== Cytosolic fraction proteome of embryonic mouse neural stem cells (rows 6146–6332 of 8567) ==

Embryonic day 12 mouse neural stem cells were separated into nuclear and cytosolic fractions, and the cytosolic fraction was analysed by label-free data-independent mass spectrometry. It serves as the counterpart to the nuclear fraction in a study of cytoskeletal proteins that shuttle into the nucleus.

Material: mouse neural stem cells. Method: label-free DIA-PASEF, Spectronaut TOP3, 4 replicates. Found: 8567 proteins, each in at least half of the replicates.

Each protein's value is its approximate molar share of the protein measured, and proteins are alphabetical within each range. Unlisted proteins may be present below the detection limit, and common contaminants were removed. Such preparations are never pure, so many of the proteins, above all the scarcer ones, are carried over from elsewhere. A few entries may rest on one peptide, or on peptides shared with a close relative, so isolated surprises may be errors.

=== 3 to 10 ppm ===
gene	description	usual_location
Acot2	Acyl-coenzyme A thioesterase 2, mitochondrial	mitochondrion
Acsl6	Long-chain-fatty-acid--CoA ligase 6	mitochondrion and peroxisome
Ahdc1	Transcription factor Gibbin	nucleus and chromosome
Ankrd54	Ankyrin repeat domain-containing protein 54	nucleus and cytoplasm
Arsa	Arylsulfatase A	endoplasmic reticulum and lysosome
Atraid	All-trans retinoic acid-induced differentiation factor	nucleus and cell membrane
Atxn7	Ataxin-7	nucleus and nucleolus
Bace1	Beta-secretase 1	cell membrane and Golgi
Bak1	Bcl-2 homologous antagonist/killer	mitochondrion
Bcl7a	B-cell CLL/lymphoma 7 protein family member A	
Bgn	Biglycan	secreted and extracellular space
Bloc1s6	Biogenesis of lysosome-related organelles complex 1 subunit 6	cytoplasm and membrane
Bnip3l	BCL2/adenovirus E1B 19 kDa protein-interacting protein 3-like	nucleus and endoplasmic reticulum
Btbd17	BTB/POZ domain-containing protein 17	secreted
C2cd3	C2 domain-containing protein 3	cytoplasm and cytoskeleton
Cadm3	Cell adhesion molecule 3	cell membrane and cell junction
Cbx4	E3 SUMO-protein ligase CBX4	nucleus
Ccdc134	Coiled-coil domain-containing protein 134	endoplasmic reticulum and secreted
Ccndbp1	Cyclin-D1-binding protein 1	cytoplasm and nucleus
Cd63	CD63 antigen	cell membrane and lysosome
Cd99l2	CD99 antigen-like protein 2	cell membrane and cell junction
Cdca4	Cell division cycle-associated protein 4	nucleus
Cdh11	Cadherin-11	cell membrane
Cep350	Centrosome-associated protein 350	cytoplasm and cytoskeleton
Cep85	Centrosomal protein of 85 kDa	cytoplasm and cytoskeleton
Chchd4	Mitochondrial intermembrane space import and assembly protein 40	mitochondrion
Cibar1	CBY1-interacting BAR domain-containing protein 1	cytoplasm and cytoskeleton
Cir1	Corepressor interacting with RBPJ 1	nucleus and cytoplasm
Clk4	Dual specificity protein kinase CLK4	nucleus
Coa5	Cytochrome c oxidase assembly factor 5	
Coprs	Coordinator of PRMT5 and differentiation stimulator	nucleus
Coq8b	Atypical kinase COQ8B, mitochondrial	mitochondrion and cytoplasm
Cpq	Carboxypeptidase Q	endoplasmic reticulum and Golgi
Cyp20a1	Cytochrome P450 20A1	membrane
Cyp2e1	Cytochrome P450 2E1	endoplasmic reticulum and microsome membrane
Dab1	Disabled homolog 1	cytoplasm
Ddr1	Epithelial discoidin domain-containing receptor 1	cell membrane
Ddx28	Probable ATP-dependent RNA helicase DDX28	nucleus and mitochondrion
Det1	DET1 homolog	nucleus
Dmrta1	Doublesex- and mab-3-related transcription factor A1	nucleus
Dpy19l1	Protein C-mannosyl-transferase DPY19L1	endoplasmic reticulum
Dusp11	RNA/RNP complex-1-interacting phosphatase	nucleus
E2f5	Transcription factor E2F5	nucleus
Ebf3	Transcription factor COE3	nucleus
Ehd2	EH domain-containing protein 2	cell membrane and membrane
Eogt	EGF domain-specific O-linked N-acetylglucosamine transferase	endoplasmic reticulum
Erap1	Endoplasmic reticulum aminopeptidase 1	endoplasmic reticulum
Exo5	Exonuclease V	nucleus and cytoplasm
Fam210b	Protein FAM210B, mitochondrial	mitochondrion
Fam234b	Protein FAM234B	membrane and Golgi
Fancb	Fanconi anemia group B protein homolog	nucleus
Fars2	Phenylalanine--tRNA ligase, mitochondrial	mitochondrion
Fbxo6	F-box only protein 6	cytoplasm
Fem1aa	Protein fem-1 homolog A-A	mitochondrion and cytoplasm
Fhip1b	FHF complex subunit HOOK-interacting protein 1B	
Galnt16	Polypeptide N-acetylgalactosaminyltransferase 16	Golgi
Garem1	GRB2-associated and regulator of MAPK protein	
Gli2	Zinc finger protein GLI2	nucleus and cytoplasm
Gnai1	Guanine nucleotide-binding protein G(i) subunit alpha-1	nucleus and cytoplasm
Gnb1l	Guanine nucleotide-binding protein subunit beta-like protein 1	cytoplasm and nucleus
Gtf2h3	General transcription factor IIH subunit 3	nucleus
Gtpbp10	GTP-binding protein 10	nucleus and nucleolus
Hagh	Hydroxyacylglutathione hydrolase, mitochondrial	mitochondrion and cytoplasm
Haspin	Serine/threonine-protein kinase haspin	nucleus and chromosome
His6-FC		
Ift43	Intraflagellar transport protein 43 homolog	cytoplasm and cytoskeleton
Ino80c	INO80 complex subunit C	nucleus
Iqce	IQ domain-containing protein E	cell projection and cilium membrane
Iqsec3	IQ motif and SEC7 domain-containing protein 3	cytoplasm and postsynaptic density
Kctd13	BTB/POZ domain-containing adapter for CUL3-mediated RhoA degradation protein 1	nucleus
Kctd6	BTB/POZ domain-containing protein KCTD6	cytoplasm and myofibril
Klhdc10	Kelch domain-containing protein 10	nucleus and cytoplasm
Klhdc8b	Kelch domain-containing protein 8B	cytoplasm and midbody
Lbr	Delta(14)-sterol reductase LBR	nucleus and cytoplasm
Lemd2	LEM domain-containing protein 2	nucleus and cytoplasm
Limk2	LIM domain kinase 2	cytoplasm and cytoskeleton
Lin28a	Protein lin-28 homolog A	cytoplasm and rough endoplasmic reticulum
Lrrc46	Leucine-rich repeat-containing protein 46	cell projection and cilium
Lysmd2	LysM and putative peptidoglycan-binding domain-containing protein 2	
Mad2l2	Mitotic spindle assembly checkpoint protein MAD2B	nucleus and cytoplasm
Maip1	m-AAA protease-interacting protein 1, mitochondrial	mitochondrion
Man1b1	Endoplasmic reticulum mannosyl-oligosaccharide 1,2-alpha-mannosidase	endoplasmic reticulum
Mapk10	Mitogen-activated protein kinase 10	cytoplasm and membrane
Mapkap1	Target of rapamycin complex 2 subunit MAPKAP1	cell membrane and endoplasmic reticulum
Mapkapk5	MAP kinase-activated protein kinase 5	cytoplasm and nucleus
Mbip	MAP3K12-binding inhibitory protein 1	nucleus and cytoplasm
Mblac1	Metallo-beta-lactamase domain-containing protein 1	cytoplasm and cytosol
Mcee	Methylmalonyl-CoA epimerase, mitochondrial	mitochondrion
Mgme1	Mitochondrial genome maintenance exonuclease 1	mitochondrion
Miga2	Mitoguardin 2	mitochondrion
Mmab	Corrinoid adenosyltransferase MMAB	mitochondrion
Mmp14	Matrix metalloproteinase-14	cell membrane and melanosome
Morc3	MORC family CW-type zinc finger protein 3	nucleus and nucleoplasm
Mrgbp	MRG/MORF4L-binding protein	nucleus
Mrpl54	Large ribosomal subunit protein mL54	mitochondrion
mt-Nd2	NADH-ubiquinone oxidoreductase chain 2	mitochondrion
Mthfs	5-formyltetrahydrofolate cyclo-ligase	cytoplasm
Mus81	Structure-specific endonuclease subunit MUS81	nucleus and nucleolus
Mynn	Myoneurin	nucleus
Nckipsd	NCK-interacting protein with SH3 domain	nucleus
Nek3	Serine/threonine-protein kinase Nek3	cytoplasm and cell projection
Neurl4	Neuralized-like protein 4	cytoplasm and cytoskeleton
Neurog2	Neurogenin-2	nucleus
Nfkb2	Nuclear factor NF-kappa-B p100 subunit	nucleus and cytoplasm
Nipbl	Nipped-B-like protein	nucleus and chromosome
Nol6	Nucleolar protein 6	nucleus and nucleolus
Notch1	Neurogenic locus notch homolog protein 1	cell membrane and late endosome membrane
Npc1	NPC intracellular cholesterol transporter 1	late endosome membrane and lysosome
Nr2f6	Nuclear receptor subfamily 2 group F member 6	nucleus
Nrp2	Neuropilin-2	membrane
Nsg1	Neuronal vesicle trafficking-associated protein 1	membrane and Golgi
Ntrk2	BDNF/NT-3 growth factors receptor	cell membrane and endosome membrane
Odf2	Outer dense fiber protein 2	cytoplasm and cytoskeleton
Ogg1	N-glycosylase/DNA lyase	nucleus and nucleoplasm
P10404	MLV-related proviral Env polyprotein	virion membrane and cell membrane
P3h1	Prolyl 3-hydroxylase 1	endoplasmic reticulum and secreted
Pafah2	Platelet-activating factor acetylhydrolase 2, cytoplasmic	cytoplasm and membrane
Parvb	Beta-parvin	cell junction and focal adhesion
Pdcd7	Programmed cell death protein 7	nucleus
Pde1c	Dual specificity calcium/calmodulin-dependent 3',5'-cyclic nucleotide phosphodiesterase 1C	lysosome
Pdp1	[Pyruvate dehydrogenase [acetyl-transferring]]-phosphatase 1, mitochondrial	mitochondrion
Phf12	PHD finger protein 12	nucleus
Phyh	Phytanoyl-CoA dioxygenase, peroxisomal	peroxisome
Pik3r1	Phosphatidylinositol 3-kinase regulatory subunit alpha	
Pkp1	Plakophilin-1	nucleus and cytoplasm
Pla2g15	Lysosomal phospholipase A and acyltransferase	secreted and lysosome
Plcd1	1-phosphatidylinositol 4,5-bisphosphate phosphodiesterase delta-1	
Pnpla2	Patatin-like phospholipase domain-containing protein 2	lipid droplet and cell membrane
Pnpla8	Calcium-independent phospholipase A2-gamma	endoplasmic reticulum and mitochondrion
Polrmt	DNA-directed RNA polymerase, mitochondrial	mitochondrion
Ppm1l	Protein phosphatase 1L	membrane
Prkag2	5'-AMP-activated protein kinase subunit gamma-2	
Ptpn13	Tyrosine-protein phosphatase non-receptor type 13	cytoplasm and cytoskeleton
Q80X32	UPF0461 protein C5orf24 homolog	
Q91WE4	UPF0729 protein C18orf32 homolog	endoplasmic reticulum and lipid droplet
R3hdm2	R3H domain-containing protein 2	nucleus
Rab3b	Ras-related protein Rab-3B	cell membrane and Golgi
Rad17	Cell cycle checkpoint protein RAD17	nucleus and chromosome
Rbm4	RNA-binding protein 4	nucleus and nucleolus
Rims2	Regulating synaptic membrane exocytosis protein 2	synapse and synaptosome
Robo2	Roundabout homolog 2	membrane
Rspo2	R-spondin-2	secreted
Rundc3a	RUN domain-containing protein 3A	
Rundc3b	RUN domain-containing protein 3B	
Scamp4	Secretory carrier-associated membrane protein 4	membrane
Scd4	Stearoyl-CoA desaturase 4	endoplasmic reticulum and microsome membrane
Scfd2	Sec1 family domain-containing protein 2	
Selenoi	Ethanolaminephosphotransferase 1	endoplasmic reticulum
Serinc1	Serine incorporator 1	endoplasmic reticulum
Shc1	SHC-transforming protein 1	cytoplasm and cell junction
Sirt7	NAD-dependent protein deacetylase sirtuin-7	nucleus and nucleolus
Slc12a5	Solute carrier family 12 member 5	cell membrane and cell projection
Smim12	Small integral membrane protein 12	membrane
Sox21	Transcription factor SOX-21	nucleus
Srgap1	SLIT-ROBO Rho GTPase-activating protein 1	
Stx4	Syntaxin-4	cell membrane and cell projection
Swsap1	ATPase SWSAP1	nucleus
Syngr2	Synaptogyrin-2	cytoplasmic vesicle membrane and cytoplasmic vesicle
Taf6	Transcription initiation factor TFIID subunit 6	nucleus
Tbc1d10a	TBC1 domain family member 10A	cell projection and microvillus
Tdrd9	ATP-dependent RNA helicase TDRD9	cytoplasm and nucleus
Tefm	Transcription elongation factor, mitochondrial	mitochondrion
Tgoln1	Trans-Golgi network integral membrane protein 1	cell membrane and Golgi
Thbs3	Thrombospondin-3	
Tiam1	Rho guanine nucleotide exchange factor TIAM1	cell junction and cell membrane
Tmbim6	Bax inhibitor 1	endoplasmic reticulum
Tmcc1	Transmembrane and coiled-coil domains protein 1	endoplasmic reticulum
Tmem177	Transmembrane protein 177	mitochondrion
Top3a	DNA topoisomerase 3-alpha	mitochondrion
Tor1aip2	Torsin-1A-interacting protein 2	endoplasmic reticulum and nucleus
Traf4	TNF receptor-associated factor 4	cytoplasm and nucleus
Traf7	E3 ubiquitin-protein ligase TRAF7	cytoplasmic vesicle and cytoplasm
Tspan31	Tetraspanin-31	membrane
Ttf1	Transcription termination factor 1	nucleus and nucleolus
Ttyh1	Protein tweety homolog 1	cell membrane
Ubac2	Ubiquitin-associated domain-containing protein 2	endoplasmic reticulum
Uqcrh	Cytochrome b-c1 complex subunit 6, mitochondrial	mitochondrion
Use1	Vesicle transport protein USE1	endoplasmic reticulum
Usp37	Ubiquitin carboxyl-terminal hydrolase 37	nucleus and chromosome
Vrk2	Serine/threonine-protein kinase VRK2	cytoplasm and endoplasmic reticulum
Vsnl1	Visinin-like protein 1	
Wasf3	Actin-binding protein WASF3	cytoplasm and cytoskeleton
Wdsub1	WD repeat, SAM and U-box domain-containing protein 1	
Whr1	Winged helix repair factor 1	nucleus
Wwp1	NEDD4-like E3 ubiquitin-protein ligase WWP1	cytoplasm and cell membrane
Zdhhc13	Palmitoyltransferase ZDHHC13	Golgi and cytoplasmic vesicle membrane
Znf800	Zinc finger protein 800	nucleus